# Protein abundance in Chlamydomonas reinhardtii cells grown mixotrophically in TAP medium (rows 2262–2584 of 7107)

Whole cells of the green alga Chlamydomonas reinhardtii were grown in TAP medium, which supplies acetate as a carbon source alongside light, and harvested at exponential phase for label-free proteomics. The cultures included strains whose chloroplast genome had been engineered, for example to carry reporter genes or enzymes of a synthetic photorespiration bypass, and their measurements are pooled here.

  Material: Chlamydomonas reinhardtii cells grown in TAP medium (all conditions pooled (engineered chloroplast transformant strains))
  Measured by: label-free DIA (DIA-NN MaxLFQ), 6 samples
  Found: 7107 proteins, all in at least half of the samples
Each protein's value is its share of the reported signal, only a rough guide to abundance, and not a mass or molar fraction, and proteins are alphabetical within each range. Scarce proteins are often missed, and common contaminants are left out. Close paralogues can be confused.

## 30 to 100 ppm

| symbol | accession | name |
| --- | --- | --- |
| ACR2.2 | A8IUB5 | Arsenate reductase |
| ARSA1 | A8JGB0 | ATPase ARSA1 |
| CHLRE_01g002350v5 | A0A2K3E4R9 | NEDD8-activating enzyme E1 regulatory subunit |
| CHLRE_01g012450v5 | A0A2K3E5J0 | HECT-type E3 ubiquitin transferase |
| CHLRE_01g013500v5 | A0A2K3E5P1 | Hemerythrin-like domain-containing protein |
| CHLRE_01g018850v5 | A0A2K3E5X8 | poly(A)-specific ribonuclease |
| CHLRE_01g021500v5 | A0A2K3E635 | Choline transporter-like protein |
| CHLRE_01g024200v5 | A0A2K3E6B7 | RRM domain-containing protein |
| CHLRE_01g032250v5 | A0A2K3E6V2 | NF-kappa-B-activating protein C-terminal domain-containing protein |
| CHLRE_01g039250v5 | A0A2K3E794 | Small ribosomal subunit protein uS5 |
| CHLRE_01g054800v5 | A0A2K3E8A8 | Paladin |
| CHLRE_01g055400v5 | A0A2K3E8B7 | Srp40 C-terminal domain-containing protein |
| CHLRE_02g075650v5 | A0A2K3E050 | Uncharacterized protein |
| CHLRE_02g085950v5 | A0A2K3E0W8 | Uncharacterized protein |
| CHLRE_02g086300v5 | A0A2K3E0X8 | Uncharacterized protein |
| CHLRE_02g090650v5 | A0A2K3E180 | Sec20 C-terminal domain-containing protein |
| CHLRE_02g091100v5 | A0A2K3E189 | Ribosomal protein L15 |
| CHLRE_02g094500v5 | A8I9N6 | 30S ribosomal protein S21 |
| CHLRE_02g095070v5 | A0A2K3E1M9 | Signal recognition particle 19 kDa protein |
| CHLRE_02g102350v5 | A8I4N9 | Autophagy-related protein 3 |
| CHLRE_02g104550v5 | A0A2K3E2J1 | Uncharacterized protein |
| CHLRE_02g107450v5 | A8I3V3 | sulfate adenylyltransferase |
| CHLRE_02g108850v5 | A8I3M4 | Large ribosomal subunit protein bL17c |
| CHLRE_02g110600v5 | A0A2K3E2W4 | Uncharacterized protein |
| CHLRE_02g111000v5 | A8I3B1 | Nucleotide-diphospho-sugar transferase domain-containing protein |
| CHLRE_02g112850v5 | A8I320 | FAD-binding domain-containing protein |
| CHLRE_02g114850v5 | A0A2K3E380 | Amidase domain-containing protein |
| CHLRE_02g119150v5 | A0A2K3E3I8 | PH domain-containing protein |
| CHLRE_02g119350v5 | A0A2K3E3K9 | tRNA (guanine(9)-N(1))-methyltransferase |
| CHLRE_03g145727v5 | A0A2K3DVA7 | tyrosine--tRNA ligase |
| CHLRE_03g146227v5 | A0A2K3DVD8 | Uncharacterized protein |
| CHLRE_03g154425v5 | A8J7M5 | TOG domain-containing protein |
| CHLRE_03g156350v5 | A0A2K3DW29 | Uncharacterized protein |
| CHLRE_03g162950v5 | A0A2K3DWI7 | CCDC81 HU domain-containing protein |
| CHLRE_03g163500v5 | A0A2K3DWJ7 | Uncharacterized protein |
| CHLRE_03g164900v5 | A0A2K3DWM4 | Protein kinase domain-containing protein |
| CHLRE_03g165000v5 | A0A2K3DWN1 | Translation factor GUF1 homolog, chloroplastic |
| CHLRE_03g169700v5 | Q84X80 | CR004 protein |
| CHLRE_03g171950v5 | A0A2K3DX44 | phosphoenolpyruvate carboxylase |
| CHLRE_03g180000v5 | A0A2K3DXP4 | Uncharacterized protein |
| CHLRE_03g185300v5 | A8IRI7 | Uncharacterized protein |
| CHLRE_03g188700v5 | A0A2K3DY88 | Plastid lipid-associated protein/fibrillin conserved domain-containing protein |
| CHLRE_03g189700v5 | A8IRU3 | Transcriptional regulator |
| CHLRE_03g196950v5 | A0A2K3DYP4 | ADP-ribosylglycohydrolase |
| CHLRE_03g199983v5 | A8JBP0 | Serine/threonine-protein phosphatase |
| CHLRE_03g203950v5 | A0A2K3DZ63 | AB hydrolase-1 domain-containing protein |
| CHLRE_04g214097v5 | A0A2K3DT90 | DEX1 C-terminal domain-containing protein |
| CHLRE_04g217933v5 | A0A2K3DTG8 | Uncharacterized protein |
| CHLRE_05g242858v5 | A0A2K3DSE3 | Uncharacterized protein |
| CHLRE_05g245102v5 | A0A2K3DS83 | Uncharacterized protein |
| CHLRE_06g254600v5 | A0A2K3DM91 | Uncharacterized protein |
| CHLRE_06g265100v5 | A0A2K3DMY4 | ABC transporter domain-containing protein |
| CHLRE_06g269450v5 | A0A2K3DN75 | Eukaryotic translation initiation factor 3 subunit G |
| CHLRE_06g278202v5 | A0A2K3DP54 | Inositol-1-monophosphatase |
| CHLRE_06g279750v5 | A8J1Z0 | Methionine aminopeptidase |
| CHLRE_06g280050v5 | A0A2K3DPK1 | 5'-3' exoribonuclease 1 |
| CHLRE_06g283634v5 | A0A2K3DPT9 | EF-hand domain-containing protein |
| CHLRE_06g284650v5 | A8J277 | protein-tyrosine-phosphatase |
| CHLRE_06g286300v5 | A0A2K3DQ47 | Methyltransferase type 11 domain-containing protein |
| CHLRE_06g289550v5 | A8J2G4 | Uncharacterized protein |
| CHLRE_06g289850v5 | A0A2K3DQ89 | 1,4-alpha-glucan branching enzyme |
| CHLRE_06g293362v5 | A0A2K3DQG1 | Protein kinase domain-containing protein |
| CHLRE_06g300700v5 | A0A2K3DR14 | NAD(P)-binding domain-containing protein |
| CHLRE_06g309050v5 | A8IMK5 | NOT2/NOT3/NOT5 C-terminal domain-containing protein |
| CHLRE_07g314450v5 | A0A2K3DIK1 | Uncharacterized protein |
| CHLRE_07g325748v5 | A0A2K3DJF9 | 5-oxoprolinase |
| CHLRE_07g336350v5 | A0A2K3DK89 | RRM domain-containing protein |
| CHLRE_07g341100v5 | A0A2K3DKN1 | Uncharacterized protein |
| CHLRE_07g352400v5 | A0A2K3DLD8 | Inositol polyphosphate-related phosphatase domain-containing protein |
| CHLRE_07g357450v5 | A0A2K3DLS5 | Uncharacterized protein |
| CHLRE_08g364450v5 | A8J3X9 | Uncharacterized protein |
| CHLRE_08g375250v5 | A0A2K3DHN0 | Mitochondrial ribosomal protein S19 |
| CHLRE_08g379450v5 | A0A2K3DHX9 | beta-galactosidase |
| CHLRE_09g393954v5 | A8J098 | Uncharacterized protein |
| CHLRE_09g394350v5 | A0A2K3DDA3 | Nucleoporin Nup133/Nup155-like N-terminal domain-containing protein |
| CHLRE_09g402300v5 | A8J1J8 | Uncharacterized protein |
| CHLRE_09g406200v5 | A0A2K3DFA0 | proline--tRNA ligase |
| CHLRE_09g406983v5 | A0A2K3DFC4 | CobW C-terminal domain-containing protein |
| CHLRE_09g407700v5 | A0A2K3DFE4 | Uncharacterized protein |
| CHLRE_09g407750v5 | A8J7T8 | Uncharacterized protein |
| CHLRE_09g411200v5 | A8J4Q7 | Uncharacterized protein |
| CHLRE_10g418400v5 | A0A2K3D8Y7 | Smr domain-containing protein |
| CHLRE_10g418500v5 | A0A2K3D903 | Uncharacterized protein |
| CHLRE_10g425700v5 | A0A2K3D9G6 | Nuclear pore complex protein Nup85 |
| CHLRE_10g427150v5 | A8IC04 | Pre-mRNA-splicing factor ISY1 |
| CHLRE_10g441450v5 | A0A2K3DAJ4 | Kri1-like C-terminal domain-containing protein |
| CHLRE_10g443850v5 | A0A2K3DAN9 | Uncharacterized protein |
| CHLRE_10g449550v5 | A8HZQ4 | Glutaredoxin-dependent peroxiredoxin |
| CHLRE_10g450850v5 | A0A2K3DB58 | C2 domain-containing protein |
| CHLRE_10g457150v5 | A0A2K3DBM9 | Protein FAM91A1 |
| CHLRE_10g460750v5 | A0A2K3DBU3 | Uncharacterized protein |
| CHLRE_10g461350v5 | A0A2K3DBW7 | Uncharacterized protein |
| CHLRE_10g463300v5 | A0A2K3DC25 | DUF7906 domain-containing protein |
| CHLRE_11g467617v5 | A0A2K3D7G8 | Uncharacterized protein |
| CHLRE_11g475800v5 | A0A2K3D8B8 | Uncharacterized protein |
| CHLRE_11g482700v5 | A0A2K3D8V1 | HMG box domain-containing protein |
| CHLRE_12g500400v5 | A0A2K3D3B3 | Uncharacterized protein |
| CHLRE_12g501100v5 | A0A2K3D379 | TRAM domain-containing protein |
| CHLRE_12g501150v5 | A0A2K3D378 | Flagellar associated protein |
| CHLRE_12g503800v5 | A0A2K3D314 | SET domain-containing protein |
| CHLRE_12g509300v5 | A8IKG3 | Uncharacterized protein |
| CHLRE_12g519050v5 | A8J648 | ABM domain-containing protein |
| CHLRE_12g521050v5 | A0A2K3D424 | Flagellar associated protein |
| CHLRE_12g536800v5 | A8IVH2 | Uncharacterized protein |
| CHLRE_12g554750v5 | A0A2K3D5V9 | Ubiquitin-like domain-containing protein |
| CHLRE_12g555500v5 | A0A2K3D5V2 | Nicotinate-nucleotide--dimethylbenzimidazole phosphoribosyltransferase |
| CHLRE_13g580500v5 | A0A2K3D0C1 | NECAP PHear domain-containing protein |
| CHLRE_13g580550v5 | A8HTU8 | Uncharacterized protein |
| CHLRE_13g584250v5 | A8HU99 | Uncharacterized protein |
| CHLRE_13g586250v5 | A0A2K3D0R3 | Dephospho-CoA kinase |
| CHLRE_13g589050v5 | A0A2K3D0Y7 | RAMA domain-containing protein |
| CHLRE_13g592450v5 | A8IWB5 | Coatomer subunit epsilon |
| CHLRE_14g613200v5 | A0A2K3CXF8 | CobW C-terminal domain-containing protein |
| CHLRE_14g630883v5 | A0A2K3CYP5 | Uncharacterized protein |
| CHLRE_15g639100v5 | A0A2K3CWR1 | Uncharacterized protein |
| CHLRE_16g661550v5 | A0A2K3CTM5 | FCP1 homology domain-containing protein |
| CHLRE_16g661900v5 | A0A2K3CTK9 | ATP-dependent RNA helicase |
| CHLRE_16g662250v5 | A0A2K3CTL8 | VPS10 domain-containing protein |
| CHLRE_16g663400v5 | A0A2K3CTQ2 | Uncharacterized protein |
| CHLRE_16g663650v5 | A8JFB7 | Uncharacterized protein |
| CHLRE_16g676450v5 | A0A2K3CVD1 | Uncharacterized protein |
| CHLRE_16g679800v5 | A0A2K3CV50 | Dienelactone hydrolase domain-containing protein |
| CHLRE_16g680300v5 | A8J3V5 | Uncharacterized protein |
| CHLRE_16g683371v5 | A8JA94 | ornithine decarboxylase |
| CHLRE_16g683550v5 | A0A2K3CUX5 | Methionine synthase reductase |
| CHLRE_16g684250v5 | A0A2K3CUU7 | Uncharacterized protein |
| CHLRE_16g684750v5 | A0A2K3CUT8 | NADP-dependent oxidoreductase domain-containing protein |
| CHLRE_16g689535v5 | A0A2K3CW83 | C3H1-type domain-containing protein |
| CHLRE_16g691000v5 | A0A2K3CSJ6 | Elongation factor P |
| CHLRE_16g691450v5 | A0A2K3CSK3 | Uncharacterized protein |
| CHLRE_16g691552v5 | A0A2K3CWA6 | NADH:ubiquinone reductase (non-electrogenic) |
| CHLRE_16g695300v5 | A0A2K3CS86 | THO complex subunit 1 |
| CHLRE_17g696600v5 | A0A2K3CNM0 | FAD-dependent oxidoreductase 2 FAD binding domain-containing protein |
| CHLRE_17g700100v5 | A8IQJ2 | L-dopachrome isomerase |
| CHLRE_17g706950v5 | A8IRB3 | Senescence domain-containing protein |
| CHLRE_17g713900v5 | A8JDD2 | Target of rapamycin complex subunit LST8 |
| CHLRE_17g721650v5 | A0A2K3CQC0 | MEKHLA domain-containing protein |
| CHLRE_17g723550v5 | A8J6J4 | histidinol-phosphatase |
| CHLRE_17g734350v5 | A0A2K3CR91 | Uncharacterized protein |
| CHLRE_17g745697v5 | A0A2K3CS36 | Protein ENHANCED DISEASE RESISTANCE 2 C-terminal domain-containing protein |
| FAP9 | A8HME3 | Intraflagellar transport protein 22 |
| gdh | Q7XXT3 | Glutamate dehydrogenase |
| KATNA1 | Q9SNV7 | Katanin p60 ATPase-containing subunit A1 |
| NSG17 | Q65Z16 | NSG17 protein |
| ODA1 | A8JF70 | Outer dynein arm protein 1 |
| RIB43a | Q9M6B0 | Flagellar protofilament ribbon protein |
| Sbp | Q6QJE0 | Chloroplast sulfate-binding protein |
| ycf78 | P36495 | Uncharacterized membrane protein ycf78 |

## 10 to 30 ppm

| gene | accession | protein |
| --- | --- | --- |
| CHLRE_01g006150v5 | A0A2K3E517 | Elongation factor Tu, chloroplastic |
| CHLRE_01g011200v5 | A0A2K3E5E8 | TAFII55 protein conserved region domain-containing protein |
| CHLRE_01g012350v5 | A0A2K3E5I9 | Uncharacterized protein |
| CHLRE_01g016556v5 | A0A2K3E5T0 | Casein kinase II subunit beta |
| CHLRE_01g023150v5 | A0A2K3E6D5 | DNA replication licensing factor MCM5 |
| CHLRE_01g024150v5 | A8HQ14 | Uncharacterized protein |
| CHLRE_01g025150v5 | A0A2K3E6B5 | AB hydrolase-1 domain-containing protein |
| CHLRE_01g034451v5 | A0A2K3E6Y7 | UBX domain-containing protein |
| CHLRE_01g036850v5 | A0A2K3E796 | Proline dehydrogenase |
| CHLRE_01g037550v5 | A0A2K3E756 | Transmembrane protein family 132 middle domain-containing protein |
| CHLRE_01g045600v5 | A0A2K3E7Q2 | Protein kinase domain-containing protein |
| CHLRE_01g054000v5 | A0A2K3E885 | G-patch domain-containing protein |
| CHLRE_01g058886v5 | A0A2K3E8F6 | Uncharacterized protein |
| CHLRE_02g075550v5 | A8IA11 | Essential protein Yae1 N-terminal domain-containing protein |
| CHLRE_02g075900v5 | A8IA26 | Uncharacterized protein |
| CHLRE_02g080900v5 | A8I7V2 | glutaredoxin-dependent peroxiredoxin |
| CHLRE_02g081600v5 | A0A2K3E0K8 | Fe2OG dioxygenase domain-containing protein |
| CHLRE_02g085850v5 | A0A2K3E0V8 | Sulfatase N-terminal domain-containing protein |
| CHLRE_02g086850v5 | A0A2K3E0W6 | Uncharacterized protein |
| CHLRE_02g087600v5 | A0A2K3E133 | Uncharacterized protein |
| CHLRE_02g095071v5 | A0A2K3E1M2 | Poly(A)-specific ribonuclease PARN |
| CHLRE_02g095111v5 | A0A2K3E1T7 | PA domain-containing protein |
| CHLRE_02g095127v5 | A0A2K3E1T8 | NADP-dependent oxidoreductase domain-containing protein |
| CHLRE_02g100050v5 | A0A2K3E271 | Prolyl 4-hydroxylase alpha subunit domain-containing protein |
| CHLRE_02g101800v5 | A0A2K3E2C1 | Prokaryotic-type class I peptide chain release factors domain-containing protein |
| CHLRE_02g106300v5 | A0A2K3E2N9 | Uncharacterized protein |
| CHLRE_02g107400v5 | A0A2K3E2Q2 | PIN domain-containing protein |
| CHLRE_02g109900v5 | A0A2K3E2U2 | Uncharacterized protein |
| CHLRE_02g110500v5 | A0A2K3E2Z8 | K Homology domain-containing protein |
| CHLRE_02g113550v5 | A0A2K3E348 | Uncharacterized protein |
| CHLRE_02g147500v5 | A0A2K3E3N2 | Uncharacterized protein |
| CHLRE_03g144947v5 | A0A2K3DV62 | C3H1-type domain-containing protein |
| CHLRE_03g145127v5 | A0A2K3DV97 | PLD phosphodiesterase domain-containing protein |
| CHLRE_03g154600v5 | A0A2K3DVX2 | Uncharacterized protein |
| CHLRE_03g171100v5 | A0A2K3DX26 | Uncharacterized protein |
| CHLRE_03g171850v5 | A0A2K3DX49 | Uncharacterized protein |
| CHLRE_03g176350v5 | A0A2K3DXF5 | Plastid lipid-associated protein/fibrillin conserved domain-containing protein |
| CHLRE_03g176550v5 | A0A2K3DXG2 | Protein arginine N-methyltransferase |
| CHLRE_03g180151v5 | A8IDF2 | Uncharacterized protein |
| CHLRE_03g199423v5 | A0A2K3DZJ5 | Dihydroorotate dehydrogenase (quinone), mitochondrial |
| CHLRE_03g202400v5 | A0A2K3DZB9 | Mitochondrial carrier protein |
| CHLRE_03g202950v5 | A0A2K3DZB3 | Calmodulin |
| CHLRE_03g205809v5 | A0A2K3DZQ4 | 5'-3' exonuclease domain-containing protein |
| CHLRE_04g211600v5 | A0A2K3DU06 | non-specific serine/threonine protein kinase |
| CHLRE_04g214503v5 | A8J9T0 | 40S ribosomal protein S12 |
| CHLRE_04g217800v5 | A0A2K3DTE3 | Uncharacterized protein |
| CHLRE_04g217910v5 | A8JEQ7 | Uncharacterized protein |
| CHLRE_04g229494v5 | A0A2K3DUW6 | PPM-type phosphatase domain-containing protein |
| CHLRE_05g233303v5 | A0A2K3DRT8 | UDP-glucose:glycoprotein glucosyltransferase |
| CHLRE_05g234655v5 | A8JDZ2 | Protein phosphatase 1 regulatory subunit 7 |
| CHLRE_05g243150v5 | A0A2K3DSC4 | Carbonic anhydrase |
| CHLRE_05g246300v5 | A0A2K3DS50 | Uncharacterized protein |
| CHLRE_06g248750v5 | A0A2K3DLU6 | ApaG domain-containing protein |
| CHLRE_06g260250v5 | A8HXK4 | Uncharacterized protein |
| CHLRE_06g260850v5 | A8HXG8 | Uncharacterized protein |
| CHLRE_06g269350v5 | A0A2K3DN72 | GCF C-terminal domain-containing protein |
| CHLRE_06g276700v5 | A0A2K3DNP5 | N-carbamyl-L-amino acid amidohydrolase |
| CHLRE_06g279850v5 | A0A2K3DPM9 | NAD(P)-binding domain-containing protein |
| CHLRE_06g283350v5 | A0A2K3DPT3 | Uncharacterized protein |
| CHLRE_06g290450v5 | A0A2K3DQ82 | RRM domain-containing protein |
| CHLRE_06g292400v5 | A8JFN5 | Uncharacterized protein |
| CHLRE_06g298700v5 | A8IP15 | Uncharacterized protein |
| CHLRE_06g300650v5 | A0A2K3DQY4 | Uncharacterized protein |
| CHLRE_06g308100v5 | A0A2K3DRF6 | MaoC-like domain-containing protein |
| CHLRE_07g312900v5 | A0A2K3DIG8 | HECT-type E3 ubiquitin transferase |
| CHLRE_07g313122v5 | A0A2K3DII0 | Peptidase S9 prolyl oligopeptidase catalytic domain-containing protein |
| CHLRE_07g322176v5 | A0A2K3DJ39 | DNA-directed RNA polymerase subunit beta |
| CHLRE_07g324000v5 | A0A2K3DJ82 | Uncharacterized protein |
| CHLRE_07g325716v5 | A0A2K3DJC2 | DNA ligase |
| CHLRE_07g335750v5 | A8JCJ2 | Uncharacterized protein |
| CHLRE_07g338000v5 | A8JCF0 | DNA replication licensing factor MCM2 |
| CHLRE_07g341850v5 | A0A2K3DKN2 | Tr-type G domain-containing protein |
| CHLRE_07g342550v5 | A0A2K3DKI9 | Methyltransferase type 11 domain-containing protein |
| CHLRE_07g351000v5 | A0A2K3DLB1 | Uncharacterized protein |
| CHLRE_08g358751v5 | A0A2K3DGB3 | Uncharacterized protein |
| CHLRE_08g360350v5 | A0A2K3DGF0 | Arginine deiminase |
| CHLRE_08g367100v5 | A0A2K3DH09 | Uncharacterized protein |
| CHLRE_08g368700v5 | A0A2K3DH51 | SET domain-containing protein |
| CHLRE_08g372550v5 | A8JEV2 | cyclin-dependent kinase |
| CHLRE_08g372800v5 | A0A2K3DHC5 | Splicing factor 3B subunit 3 |
| CHLRE_08g375350v5 | A0A2K3DHN3 | Uncharacterized protein |
| CHLRE_08g378250v5 | A0A2K3DHU7 | protein-histidine N-methyltransferase |
| CHLRE_08g382650v5 | A0A2K3DI62 | Protein CASP |
| CHLRE_09g387282v5 | A0A2K3DDU2 | Rhodanese domain-containing protein |
| CHLRE_09g392319v5 | A8J064 | Uncharacterized protein |
| CHLRE_09g392800v5 | A0A2K3DDD5 | Uncharacterized protein |
| CHLRE_09g393700v5 | A8IZV1 | Peptidase M11 gametolysin domain-containing protein |
| CHLRE_09g394510v5 | A0A2K3DEG4 | CBM20 domain-containing protein |
| CHLRE_09g395880v5 | A0A2K3DEJ5 | Uncharacterized protein |
| CHLRE_09g398550v5 | A0A2K3DD00 | AAA+ ATPase domain-containing protein |
| CHLRE_09g401150v5 | A0A2K3DCT0 | Uncharacterized protein |
| CHLRE_09g401923v5 | A0A2K3DF27 | Flagellar associated protein |
| CHLRE_09g403219v5 | A0A2K3DF68 | DNA-directed RNA polymerases I, II, and III subunit RPABC1 |
| CHLRE_09g410300v5 | A0A2K3DFK4 | Uncharacterized protein |
| CHLRE_09g416850v5 | A0A2K3DG19 | Rhodanese domain-containing protein |
| CHLRE_10g417500v5 | A0A2K3D8X0 | peptidylprolyl isomerase |
| CHLRE_10g420250v5 | A0A2K3D941 | Importin N-terminal domain-containing protein |
| CHLRE_10g424550v5 | A8ICA5 | Uncharacterized protein |
| CHLRE_10g426350v5 | A8IC34 | Beta-carotene isomerase D27-like C-terminal domain-containing protein |
| CHLRE_10g428200v5 | A8IBU6 | Uncharacterized protein |
| CHLRE_10g429880v5 | A0A2K3D9T0 | ARID domain-containing protein |
| CHLRE_10g431400v5 | A8IBA2 | Metallo-beta-lactamase domain-containing protein |
| CHLRE_10g431850v5 | A0A2K3D9X6 | Uncharacterized protein |
| CHLRE_10g432900v5 | A0A2K3D9Z5 | NADP-dependent oxidoreductase domain-containing protein |
| CHLRE_10g438100v5 | A8IG47 | Phosphoglycolate phosphatase |
| CHLRE_10g442000v5 | A0A2K3DAK5 | Uncharacterized protein |
| CHLRE_10g453350v5 | A0A2K3DBC3 | RING-type domain-containing protein |
| CHLRE_10g455190v5 | A0A2K3DBH6 | Rhamnosyl O-methyltransferase |
| CHLRE_10g464100v5 | A0A2K3DC36 | Protein kinase domain-containing protein |
| CHLRE_11g467531v5 | A0A2K3D764 | Flagellar associated protein |
| CHLRE_11g467631v5 | A0A2K3D7H7 | Peptidase M14 carboxypeptidase A domain-containing protein |
| CHLRE_11g467681v5 | A0A2K3D7N4 | PX domain-containing protein |
| CHLRE_11g468350v5 | A0A2K3D846 | FAD-binding domain-containing protein |
| CHLRE_11g475450v5 | A0A2K3D8A4 | ubiquitinyl hydrolase 1 |
| CHLRE_12g488550v5 | A0A2K3D290 | Methyltransferase FkbM domain-containing protein |
| CHLRE_12g496950v5 | A0A2K3D3J6 | Glutamine amidotransferase type-2 domain-containing protein |
| CHLRE_12g497700v5 | A0A2K3D3G1 | NAD-dependent epimerase/dehydratase domain-containing protein |
| CHLRE_12g499400v5 | A8JGI0 | Peptidyl-prolyl cis-trans isomerase |
| CHLRE_12g499750v5 | A0A2K3D3A9 | RRM domain-containing protein |
| CHLRE_12g501600v5 | A0A2K3D369 | BZIP domain-containing protein |
| CHLRE_12g508000v5 | A0A2K3D2S0 | STI1 domain-containing protein |
| CHLRE_12g508150v5 | Q4JLR9 | Chromatin-remodelling complex ATPase ISWI2 |
| CHLRE_12g508900v5 | A8IKD6 | Mitogen-activated protein kinase |
| CHLRE_12g522300v5 | A0A2K3D481 | EF-hand domain-containing protein |
| CHLRE_12g528700v5 | A0A2K3D4M6 | tryptophan synthase |
| CHLRE_12g529200v5 | A8J585 | CCHC-type domain-containing protein |
| CHLRE_12g529550v5 | Q9LLJ1 | Aurora kinase |
| CHLRE_12g534200v5 | A0A2K3D519 | Uncharacterized protein |
| CHLRE_12g539100v5 | A0A2K3D5D3 | RNA helicase |
| CHLRE_12g553750v5 | A0A2K3D5Y8 | RRM domain-containing protein |
| CHLRE_12g554103v5 | A0A2K3D747 | Uncharacterized protein |
| CHLRE_12g559850v5 | A8JHR3 | Uncharacterized protein |
| CHLRE_13g562200v5 | A0A2K3CZ06 | Uncharacterized protein |
| CHLRE_13g564000v5 | A0A2K3CZ43 | Phosphoglycerate mutase |
| CHLRE_13g564950v5 | A0A2K3CZ67 | Elongation factor Tu, chloroplastic |
| CHLRE_13g568400v5 | A0A2K3CZG9 | AAA+ ATPase domain-containing protein |
| CHLRE_13g572650v5 | A0A2K3CZS2 | Uncharacterized protein |
| CHLRE_13g573650v5 | A0A2K3CZX1 | RRM domain-containing protein |
| CHLRE_13g575800v5 | A0A2K3D004 | indole-3-glycerol-phosphate synthase |
| CHLRE_13g579582v5 | A0A2K3D096 | starch synthase |
| CHLRE_13g582350v5 | A0A2K3D0H6 | Ubiquitin-like modifier-activating enzyme 5 |
| CHLRE_13g586550v5 | A8HUL5 | Uncharacterized protein |
| CHLRE_13g604200v5 | A0A2K3D1E7 | Uncharacterized protein |
| CHLRE_14g610950v5 | A8JAI8 | Proteasome subunit beta |
| CHLRE_14g630301v5 | A0A2K3CYN2 | CRM domain-containing protein |
| CHLRE_14g633400v5 | A0A2K3CZ00 | RRM domain-containing protein |
| CHLRE_16g656650v5 | A0A2K3CT89 | Uncharacterized protein |
| CHLRE_16g657250v5 | A0A2K3CTA9 | Glyoxal or galactose oxidase |
| CHLRE_16g668600v5 | A8JB36 | PDZ domain-containing protein |
| CHLRE_16g668950v5 | A8JB30 | Peptidase M14 carboxypeptidase A domain-containing protein |
| CHLRE_16g675350v5 | A0A2K3CVF8 | tripeptidyl-peptidase II |
| CHLRE_16g675400v5 | A0A2K3CVF7 | Uncharacterized protein |
| CHLRE_16g676600v5 | A0A2K3CVC3 | Methylenetetrahydrofolate reductase (NAD(P)H) |
| CHLRE_16g682750v5 | A0A2K3CUY3 | TFIIS N-terminal domain-containing protein |
| CHLRE_16g683950v5 | A8IS72 | SRP54-type proteins GTP-binding domain-containing protein |
| CHLRE_16g685900v5 | A0A2K3CUR3 | Methyltransferase domain-containing protein |
| CHLRE_16g690130v5 | A8JB77 | DUF7887 domain-containing protein |
| CHLRE_16g690767v5 | A0A2K3CW93 | FAD dependent oxidoreductase domain-containing protein |
| CHLRE_17g706800v5 | A8IRB7 | Isochorismatase-like domain-containing protein |
| CHLRE_17g710100v5 | A0A2K3CPH6 | Ribosome biogenesis protein WDR12 homolog |
| CHLRE_17g728800v5 | A8J6V1 | Isopropylmalate dehydrogenase-like domain-containing protein |
| CHLRE_17g735350v5 | A0A2K3CRC2 | Uncharacterized protein |
| CHLRE_17g742550v5 | A8JEB4 | Uncharacterized protein |
| CHLRE_17g744147v5 | A0A2K3CS00 | Uncharacterized protein |
| CHLRE_17g744547v5 | A0A2K3CRZ7 | Uncharacterized protein |
| CHLRE_24g755297v5 | A0A2K3CN25 | Small ribosomal subunit protein uS10 domain-containing protein |
| CHLRE_24g755347v5 | A0A2K3CN31 | RNA helicase |
| CPX2 | Q4U0V8 | Coproporphyrinogen III oxidase isoform CPX2 |
| hyd1 | Q9FYU1 | Fe-hydrogenase |
| IFT20 | Q8LLV9 | Intraflagellar transport particle protein IFT20 |
| Lhcb2 | Q9ZSJ5 | Chlorophyll a-b binding protein, chloroplastic |
| MCM7 | A0A2K3DBH2 | DNA replication licensing factor MCM7 |
| THB1 | A8JAR4 | Putative truncated hemoglobin |
| THB3 | R9S068 | Truncated hemoglobin 3 |
| ycf3 | O20031 | Photosystem I assembly protein Ycf3 |